## Thioproline

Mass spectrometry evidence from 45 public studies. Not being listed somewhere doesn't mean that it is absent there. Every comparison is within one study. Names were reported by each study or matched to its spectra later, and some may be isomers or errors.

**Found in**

- blood plasma (Homo sapiens) — 11 studies
- blood serum (Homo sapiens) — 3 studies
- feces (Homo sapiens) — 3 studies
- blood plasma (Mus musculus) — 3 studies
- blood serum (Mus musculus) — 3 studies
- skeletal muscle (Bos taurus) — 2 studies
- urine (Homo sapiens) — 2 studies
- cecal contents (Mus musculus) — 2 studies
- right ventricle (Rattus norvegicus) — 2 studies
- MDCK cells (Canis lupus familiaris) — 1 study
- edible part (Capsicum annuum) — 1 study
- edible part (Cicer arietinum) — 1 study
- larva (Danio rerio) — 1 study
- edible part (Daucus carota) — 1 study
- blood serum (Homo sapiens with Plasmodium falciparum) — 1 study
- HOG cells (Homo sapiens) — 1 study
- neutrophils (Homo sapiens) — 1 study
- fallopian tube epithelial cells (Homo sapiens) — 1 study
- ovarian cancer cells (Homo sapiens) — 1 study
- clear cell renal cell carcinoma (Homo sapiens) — 1 study
- kidney (Homo sapiens) — 1 study
- glioma stem cells (Homo sapiens) — 1 study
- cecal contents (Mus musculus with Clostridioides difficile) — 1 study
- feces (Mus musculus) — 1 study
- blood plasma (Mus musculus with Plasmodium chabaudi) — 1 study
- cecum (Mus musculus with Escherichia coli) — 1 study
- cecum (Mus musculus) — 1 study
- spleen B cells (Mus musculus) — 1 study
- cultured kidney cells (Mus musculus) — 1 study
- heart (Mus musculus) — 1 study
- colon contents (Mus musculus) — 1 study
- colon mucosa (Mus musculus) — 1 study
- proximal small intestine contents (Mus musculus) — 1 study
- mid small intestine contents (Mus musculus) — 1 study
- distal small intestine contents (Mus musculus) — 1 study
- bronchoalveolar lavage fluid (Mus musculus) — 1 study
- rumen fluid (Ovis aries) — 1 study
- edible part (Phaseolus vulgaris) — 1 study
- hippocampus (Rattus norvegicus) — 1 study
- blood plasma (Rattus norvegicus) — 1 study
- adult female worms (Schistosoma mansoni) — 1 study
- edible part (Solanum lycopersicum) — 1 study
- edible part (Solanum tuberosum) — 1 study
- edible part (Spinacia oleracea) — 1 study
- edible part (Zea mays) — 1 study
- feces (microbial community with Homo sapiens) — 1 study

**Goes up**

- serum of adult people; Crohn disease vs ulcerative colitis: 1.6-fold (n=20)
- whole 7-day-old zebrafish larvae; ndufs2-/- vs wild type: 2.3-fold (n=3)

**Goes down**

- serum of male C57BL/6 STAM-model mice at 7 weeks of age; STZ plus high-fat diet (STAM) vs control at 7 weeks of age: 1.9-fold (n=5)
- cecal content of cefoperazone-treated adult C57BL/6 mice; 24 h after C. difficile challenge vs before challenge: 4.3-fold (n=7)
- cecal content of cefoperazone-treated adult C57BL/6 mice; 30 h after C. difficile challenge vs before challenge: 2.8-fold (n=7)
- luminal contents of the distal small intestine of C57BL/6 mice; amoxicillin vs vehicle: 5.4-fold (n=6)
- human HOG oligodendroglioma cells expressing empty vector; BAY 2402234 vs DMSO, in empty-vector cells: 1.6-fold (n=8)
- neutrophils isolated from human blood; severe vs mild COVID-19: 2.9-fold (n=26)
- right ventricular free wall of adult male rats; SC144 vs vehicle, both in monocrotaline rats: 2-fold (n=10)